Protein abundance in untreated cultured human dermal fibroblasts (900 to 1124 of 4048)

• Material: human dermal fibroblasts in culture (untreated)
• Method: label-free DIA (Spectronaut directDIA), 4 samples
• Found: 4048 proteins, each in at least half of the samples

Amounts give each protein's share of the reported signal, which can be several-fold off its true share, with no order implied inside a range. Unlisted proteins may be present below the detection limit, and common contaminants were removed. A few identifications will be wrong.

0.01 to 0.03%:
{"Gene name": "A0A0B4J203", "Protein": "receptor protein-tyrosine kinase"}
{"Gene name": "AAK1", "Protein": "AP2-associated protein kinase 1"}
{"Gene name": "ABCF1", "Protein": "ATP-binding cassette sub-family F member 1"}
{"Gene name": "ABHD14B", "Protein": "Putative protein-lysine deacylase ABHD14B"}
{"Gene name": "ACAA2", "Protein": "3-ketoacyl-CoA thiolase, mitochondrial"}
{"Gene name": "ACADVL", "Protein": "Very long-chain specific acyl-CoA dehydrogenase, mitochondrial"}
{"Gene name": "ACBD3", "Protein": "Golgi resident protein GCP60"}
{"Gene name": "ACO2", "Protein": "Aconitate hydratase, mitochondrial"}
{"Gene name": "ACP1", "Protein": "Low molecular weight phosphotyrosine protein phosphatase"}
{"Gene name": "ACTA1", "Protein": "Actin alpha 1, skeletal muscle"}
{"Gene name": "ACTR1A", "Protein": "Alpha-centractin"}
{"Gene name": "ADAR", "Protein": "Double-stranded RNA-specific adenosine deaminase"}
{"Gene name": "ADH5", "Protein": "Alcohol dehydrogenase class-3"}
{"Gene name": "ADRM1", "Protein": "Proteasomal ubiquitin receptor ADRM1"}
{"Gene name": "AFM", "Protein": "Afamin"}
{"Gene name": "AGFG1", "Protein": "Arf-GAP domain and FG repeat-containing protein 1"}
{"Gene name": "AP2B1", "Protein": "AP-2 complex subunit beta"}
{"Gene name": "AP3S1", "Protein": "AP-3 complex subunit sigma-1"}
{"Gene name": "ARCN1", "Protein": "Coatomer subunit delta"}
{"Gene name": "ARF1", "Protein": "ADP-ribosylation factor 1"}
{"Gene name": "ARFGAP1", "Protein": "ADP-ribosylation factor GTPase-activating protein 1"}
{"Gene name": "ARMC9", "Protein": "LisH domain-containing protein ARMC9"}
{"Gene name": "ARSB", "Protein": "Arylsulfatase B"}
{"Gene name": "ASAH1", "Protein": "Acid ceramidase"}
{"Gene name": "ATL3", "Protein": "Atlastin-3"}
{"Gene name": "ATP5F1C", "Protein": "ATP synthase F(1) complex subunit gamma, mitochondrial"}
{"Gene name": "ATP5F1E/ATP5F1EP2", "Protein": "ATP synthase F(1) complex subunit epsilon, mitochondrial"}
{"Gene name": "ATP6V1E1", "Protein": "V-type proton ATPase subunit E 1"}
{"Gene name": "BAG6", "Protein": "Large proline-rich protein BAG6"}
{"Gene name": "C11orf68", "Protein": "UPF0696 protein C11orf68"}
{"Gene name": "CAPZA2", "Protein": "F-actin-capping protein subunit alpha-2"}
{"Gene name": "CARS1", "Protein": "Cysteine--tRNA ligase, cytoplasmic"}
{"Gene name": "CASP3", "Protein": "Caspase-3"}
{"Gene name": "CBX3", "Protein": "Chromobox protein homolog 3"}
{"Gene name": "CC2D1B", "Protein": "Coiled-coil and C2 domain-containing protein 1B"}
{"Gene name": "CCAR1", "Protein": "Cell division cycle and apoptosis regulator protein 1"}
{"Gene name": "CDH2", "Protein": "Cadherin-2"}
{"Gene name": "CDKN1A", "Protein": "Cyclin-dependent kinase inhibitor 1"}
{"Gene name": "CHMP1A", "Protein": "Charged multivesicular body protein 1a"}
{"Gene name": "CNN3", "Protein": "Calponin-3"}
{"Gene name": "CNPY3", "Protein": "Protein canopy homolog 3"}
{"Gene name": "CNTNAP1", "Protein": "Contactin-associated protein 1"}
{"Gene name": "COL12A1", "Protein": "Collagen alpha-1(XII) chain"}
{"Gene name": "COPB1", "Protein": "Coatomer subunit beta"}
{"Gene name": "COPZ1", "Protein": "Coatomer subunit zeta-1"}
{"Gene name": "CPPED1", "Protein": "Serine/threonine-protein phosphatase CPPED1"}
{"Gene name": "CREB1", "Protein": "Cyclic AMP-responsive element-binding protein 1"}
{"Gene name": "CRELD2", "Protein": "Protein disulfide isomerase CRELD2"}
{"Gene name": "CSDE1", "Protein": "Cold shock domain-containing protein E1"}
{"Gene name": "CTNNB1", "Protein": "Catenin beta-1"}
{"Gene name": "CTSL", "Protein": "Procathepsin L"}
{"Gene name": "DAP", "Protein": "Death-associated protein 1"}
{"Gene name": "DERA", "Protein": "Deoxyribose-phosphate aldolase"}
{"Gene name": "DIAPH1", "Protein": "Protein diaphanous homolog 1"}
{"Gene name": "DNASE2", "Protein": "Deoxyribonuclease-2-alpha"}
{"Gene name": "DSTN", "Protein": "Destrin"}
{"Gene name": "DUSP3", "Protein": "Dual specificity protein phosphatase 3"}
{"Gene name": "DYNLL2", "Protein": "Dynein light chain 2, cytoplasmic"}
{"Gene name": "EFHD2", "Protein": "EF-hand domain-containing protein D2"}
{"Gene name": "EIF6", "Protein": "Eukaryotic translation initiation factor 6"}
{"Gene name": "EPB41L2", "Protein": "Erythrocyte membrane protein band 4.1 like 2"}
{"Gene name": "EPS8", "Protein": "Epidermal growth factor receptor kinase substrate 8"}
{"Gene name": "ERLIN2", "Protein": "Erlin-2"}
{"Gene name": "ETF1", "Protein": "Eukaryotic peptide chain release factor subunit 1"}
{"Gene name": "ETHE1", "Protein": "Persulfide dioxygenase ETHE1, mitochondrial"}
{"Gene name": "FABP5", "Protein": "Fatty acid-binding protein 5"}
{"Gene name": "FAM120A", "Protein": "Constitutive coactivator of PPAR-gamma-like protein 1"}
{"Gene name": "FARSB", "Protein": "Phenylalanine--tRNA ligase beta subunit"}
{"Gene name": "FBL", "Protein": "rRNA 2'-O-methyltransferase fibrillarin"}
{"Gene name": "FDXR", "Protein": "NADPH:adrenodoxin oxidoreductase, mitochondrial"}
{"Gene name": "FSCN1", "Protein": "Fascin"}
{"Gene name": "FUBP3", "Protein": "Far upstream element-binding protein 3"}
{"Gene name": "GATD3", "Protein": "Glutamine amidotransferase-like class 1 domain-containing protein 3, mitochondrial"}
{"Gene name": "GBP1", "Protein": "Guanylate-binding protein 1"}
{"Gene name": "GOLGA4", "Protein": "Golgin subfamily A member 4"}
{"Gene name": "GOLPH3L", "Protein": "Golgi phosphoprotein 3-like"}
{"Gene name": "GOT1", "Protein": "Aspartate aminotransferase, cytoplasmic"}
{"Gene name": "GOT2", "Protein": "Aspartate aminotransferase, mitochondrial"}
{"Gene name": "GPX8", "Protein": "Probable glutathione peroxidase 8"}
{"Gene name": "GRN", "Protein": "Progranulin"}
{"Gene name": "GSKIP", "Protein": "GSK3B-interacting protein"}
{"Gene name": "GSTK1", "Protein": "Glutathione S-transferase kappa 1"}
{"Gene name": "GSTM1", "Protein": "Glutathione S-transferase Mu 1"}
{"Gene name": "HADHA", "Protein": "Trifunctional enzyme subunit alpha, mitochondrial"}
{"Gene name": "HEXB", "Protein": "Beta-hexosaminidase subunit beta"}
{"Gene name": "HGS", "Protein": "Hepatocyte growth factor-regulated tyrosine kinase substrate"}
{"Gene name": "HIBADH", "Protein": "3-hydroxyisobutyrate dehydrogenase, mitochondrial"}
{"Gene name": "HK1", "Protein": "Hexokinase-1"}
{"Gene name": "HSPB7", "Protein": "Heat shock protein beta-7"}
{"Gene name": "IDE", "Protein": "Insulin-degrading enzyme"}
{"Gene name": "IGFBP3", "Protein": "Insulin-like growth factor-binding protein 3"}
{"Gene name": "ITGB5", "Protein": "Integrin beta-5"}
{"Gene name": "JPT1", "Protein": "Jupiter microtubule associated homolog 1"}
{"Gene name": "LTA4H", "Protein": "Leukotriene A-4 hydrolase"}
{"Gene name": "LUC7L2", "Protein": "Putative RNA-binding protein Luc7-like 2"}
{"Gene name": "LUM", "Protein": "Lumican"}
{"Gene name": "M6PR", "Protein": "Cation-dependent mannose-6-phosphate receptor"}
{"Gene name": "MAP2K4", "Protein": "Dual specificity mitogen-activated protein kinase kinase 4"}
{"Gene name": "MAPRE3", "Protein": "Microtubule-associated protein RP/EB family member 3"}
{"Gene name": "MARCKSL1", "Protein": "MARCKS-related protein"}
{"Gene name": "MAT2B", "Protein": "Methionine adenosyltransferase 2 subunit beta"}
{"Gene name": "MIA3", "Protein": "Transport and Golgi organization protein 1 homolog"}
{"Gene name": "MME", "Protein": "Neprilysin"}
{"Gene name": "MRPL43", "Protein": "Large ribosomal subunit protein mL43"}
{"Gene name": "MSRB3", "Protein": "Methionine-R-sulfoxide reductase B3"}
{"Gene name": "MTAP", "Protein": "S-methyl-5'-thioadenosine phosphorylase"}
{"Gene name": "MXRA7", "Protein": "Matrix-remodeling-associated protein 7"}
{"Gene name": "MYH10", "Protein": "Myosin-10"}
{"Gene name": "MYO1B", "Protein": "Unconventional myosin-Ib"}
{"Gene name": "NAPG", "Protein": "Gamma-soluble NSF attachment protein"}
{"Gene name": "NAXE", "Protein": "NAD(P)H-hydrate epimerase"}
{"Gene name": "NCEH1", "Protein": "Neutral cholesterol ester hydrolase 1"}
{"Gene name": "NDUFA7", "Protein": "NADH dehydrogenase [ubiquinone] 1 alpha subcomplex subunit 7"}
{"Gene name": "NDUFAF2", "Protein": "NADH dehydrogenase [ubiquinone] 1 alpha subcomplex assembly factor 2"}
{"Gene name": "NDUFV2", "Protein": "NADH dehydrogenase [ubiquinone] flavoprotein 2, mitochondrial"}
{"Gene name": "NDUFV3", "Protein": "NADH dehydrogenase [ubiquinone] flavoprotein 3, mitochondrial"}
{"Gene name": "NES", "Protein": "Nestin"}
{"Gene name": "NEXN", "Protein": "Nexilin"}
{"Gene name": "NOP2", "Protein": "28S rRNA (cytosine(4447)-C(5))-methyltransferase"}
{"Gene name": "NPEPPS", "Protein": "Puromycin-sensitive aminopeptidase"}
{"Gene name": "NPTN", "Protein": "Neuroplastin"}
{"Gene name": "NUDCD2", "Protein": "NudC domain-containing protein 2"}
{"Gene name": "NUDT21", "Protein": "Cleavage and polyadenylation specificity factor subunit 5"}
{"Gene name": "NUDT5", "Protein": "ADP-sugar pyrophosphatase"}
{"Gene name": "NUP153", "Protein": "Nuclear pore complex protein Nup153"}
{"Gene name": "OAT", "Protein": "Ornithine aminotransferase, mitochondrial"}
{"Gene name": "OCC1", "Protein": "Overexpressed in colon carcinoma 1 protein"}
{"Gene name": "OCIAD1", "Protein": "OCIA domain-containing protein 1"}
{"Gene name": "P3H1", "Protein": "Prolyl 3-hydroxylase 1"}
{"Gene name": "PA2G4", "Protein": "Proliferation-associated protein 2G4"}
{"Gene name": "PACSIN2", "Protein": "Protein kinase C and casein kinase substrate in neurons protein 2"}
{"Gene name": "PAM", "Protein": "Peptidyl-glycine alpha-amidating monooxygenase"}
{"Gene name": "PARVA", "Protein": "Alpha-parvin"}
{"Gene name": "PCBP1", "Protein": "Poly(rC)-binding protein 1"}
{"Gene name": "PCK2", "Protein": "Phosphoenolpyruvate carboxykinase [GTP], mitochondrial"}
{"Gene name": "PCNP", "Protein": "PEST proteolytic signal-containing nuclear protein"}
{"Gene name": "PDLIM5", "Protein": "PDZ and LIM domain protein 5"}
{"Gene name": "PHAX", "Protein": "Phosphorylated adapter RNA export protein"}
{"Gene name": "PHF5A", "Protein": "PHD finger-like domain-containing protein 5A"}
{"Gene name": "PHLDB1", "Protein": "Pleckstrin homology-like domain family B member 1"}
{"Gene name": "PLOD1", "Protein": "Procollagen-lysine,2-oxoglutarate 5-dioxygenase 1"}
{"Gene name": "PML", "Protein": "Protein PML"}
{"Gene name": "PODXL", "Protein": "Podocalyxin"}
{"Gene name": "POTEKP", "Protein": "Putative beta-actin-like protein 3"}
{"Gene name": "PPIE", "Protein": "Peptidyl-prolyl cis-trans isomerase E"}
{"Gene name": "PPIL3", "Protein": "Peptidyl-prolyl cis-trans isomerase-like 3"}
{"Gene name": "PPP1CA", "Protein": "Serine/threonine-protein phosphatase PP1-alpha catalytic subunit"}
{"Gene name": "PPP1CC", "Protein": "Serine/threonine-protein phosphatase PP1-gamma catalytic subunit"}
{"Gene name": "PPP2CB", "Protein": "Serine/threonine-protein phosphatase 2A catalytic subunit beta isoform"}
{"Gene name": "PRNP", "Protein": "Major prion protein"}
{"Gene name": "PRPF40A", "Protein": "Pre-mRNA-processing factor 40 homolog A"}
{"Gene name": "PRRC1", "Protein": "Protein PRRC1"}
{"Gene name": "PRRC2C", "Protein": "Protein PRRC2C"}
{"Gene name": "PSMA7", "Protein": "Proteasome subunit alpha type-7"}
{"Gene name": "PSMB7", "Protein": "Proteasome subunit beta type-7"}
{"Gene name": "PSMC1", "Protein": "26S proteasome regulatory subunit 4"}
{"Gene name": "PSMD14", "Protein": "26S proteasome non-ATPase regulatory subunit 14"}
{"Gene name": "PSMD2", "Protein": "26S proteasome non-ATPase regulatory subunit 2"}
{"Gene name": "PSME2", "Protein": "Proteasome activator complex subunit 2"}
{"Gene name": "PTGES3", "Protein": "Prostaglandin E synthase 3"}
{"Gene name": "PTK7", "Protein": "Inactive tyrosine-protein kinase 7"}
{"Gene name": "PUM1", "Protein": "Pumilio homolog 1"}
{"Gene name": "PXN", "Protein": "Paxillin"}
{"Gene name": "PYCARD", "Protein": "Apoptosis-associated speck-like protein containing a CARD"}
{"Gene name": "QDPR", "Protein": "Dihydropteridine reductase"}
{"Gene name": "RAB11FIP5", "Protein": "Rab11 family-interacting protein 5"}
{"Gene name": "RANGAP1", "Protein": "Ran GTPase-activating protein 1"}
{"Gene name": "RARS1", "Protein": "Arginine--tRNA ligase, cytoplasmic"}
{"Gene name": "RBM39", "Protein": "RNA-binding protein 39"}
{"Gene name": "RPL30", "Protein": "Large ribosomal subunit protein eL30"}
{"Gene name": "RPL36A", "Protein": "Large ribosomal subunit protein eL42"}
{"Gene name": "RPS15", "Protein": "Small ribosomal subunit protein uS19"}
{"Gene name": "RPS29", "Protein": "Small ribosomal subunit protein uS14"}
{"Gene name": "SDHB", "Protein": "Succinate dehydrogenase [ubiquinone] iron-sulfur subunit, mitochondrial"}
{"Gene name": "SERF2", "Protein": "Small EDRK-rich factor 2"}
{"Gene name": "SF3A3", "Protein": "Splicing factor 3A subunit 3"}
{"Gene name": "SLAIN2", "Protein": "SLAIN motif-containing protein 2"}
{"Gene name": "SLC25A3", "Protein": "Solute carrier family 25 member 3"}
{"Gene name": "SMAP", "Protein": "Small acidic protein"}
{"Gene name": "SMS", "Protein": "Spermine synthase"}
{"Gene name": "SNRNP70", "Protein": "U1 small nuclear ribonucleoprotein 70 kDa"}
{"Gene name": "SNRPD2", "Protein": "Small nuclear ribonucleoprotein Sm D2"}
{"Gene name": "SNW1", "Protein": "SNW domain-containing protein 1"}
{"Gene name": "SNX1", "Protein": "Sorting nexin-1"}
{"Gene name": "SNX6", "Protein": "Sorting nexin-6"}
{"Gene name": "SNX9", "Protein": "Sorting nexin-9"}
{"Gene name": "SPAG9", "Protein": "C-Jun-amino-terminal kinase-interacting protein 4"}
{"Gene name": "SRRT", "Protein": "Serrate RNA effector molecule homolog"}
{"Gene name": "STK24", "Protein": "Serine/threonine-protein kinase 24"}
{"Gene name": "SYNPO2", "Protein": "Synaptopodin-2"}
{"Gene name": "TACC1", "Protein": "Transforming acidic coiled-coil-containing protein 1"}
{"Gene name": "TBCB", "Protein": "Tubulin-folding cofactor B"}
{"Gene name": "TCEA1", "Protein": "Transcription elongation factor A protein 1"}
{"Gene name": "TCEAL3", "Protein": "Transcription elongation factor A protein-like 3"}
{"Gene name": "TCOF1", "Protein": "Treacle protein"}
{"Gene name": "TCP1", "Protein": "T-complex protein 1 subunit alpha"}
{"Gene name": "TMED10", "Protein": "Transmembrane emp24 domain-containing protein 10"}
{"Gene name": "TMEM123", "Protein": "Porimin"}
{"Gene name": "TNPO1", "Protein": "Transportin-1"}
{"Gene name": "TNS2", "Protein": "Tensin-2"}
{"Gene name": "TOLLIP", "Protein": "Toll-interacting protein"}
{"Gene name": "TP53BP1", "Protein": "TP53-binding protein 1"}
{"Gene name": "TPP1", "Protein": "Tripeptidyl-peptidase 1"}
{"Gene name": "TUBA1C", "Protein": "Tubulin alpha-1C chain"}
{"Gene name": "TXN2", "Protein": "Thioredoxin, mitochondrial"}
{"Gene name": "UBE2L6", "Protein": "Ubiquitin/ISG15-conjugating enzyme E2 L6"}
{"Gene name": "UBE2M", "Protein": "NEDD8-conjugating enzyme Ubc12"}
{"Gene name": "UBQLN1", "Protein": "Ubiquilin-1"}
{"Gene name": "UCHL3", "Protein": "Ubiquitin carboxyl-terminal hydrolase isozyme L3"}
{"Gene name": "UFC1", "Protein": "Ubiquitin-fold modifier-conjugating enzyme 1"}
{"Gene name": "USO1", "Protein": "General vesicular transport factor p115"}
{"Gene name": "UTRN", "Protein": "Utrophin"}
{"Gene name": "VBP1", "Protein": "Prefoldin subunit 3"}
{"Gene name": "VDAC1", "Protein": "Non-selective voltage-gated ion channel VDAC1"}
{"Gene name": "VPS35", "Protein": "Vacuolar protein sorting-associated protein 35"}
{"Gene name": "WASL", "Protein": "Actin nucleation-promoting factor WASL"}
{"Gene name": "WBP11", "Protein": "WW domain-binding protein 11"}
{"Gene name": "WIPF1", "Protein": "WAS/WASL-interacting protein family member 1"}
{"Gene name": "YAP1", "Protein": "Transcriptional coactivator YAP1"}
{"Gene name": "YLPM1", "Protein": "YLP motif-containing protein 1"}
{"Gene name": "YTHDF3", "Protein": "YTH domain-containing family protein 3"}
{"Gene name": "ZC3HAV1", "Protein": "Zinc finger CCCH-type antiviral protein 1"}
{"Gene name": "ZCCHC8", "Protein": "Zinc finger CCHC domain-containing protein 8"}
{"Gene name": "ZNF207", "Protein": "BUB3-interacting and GLEBS motif-containing protein ZNF207"}
{"Gene name": "ZNF598", "Protein": "E3 ubiquitin-protein ligase ZNF598"}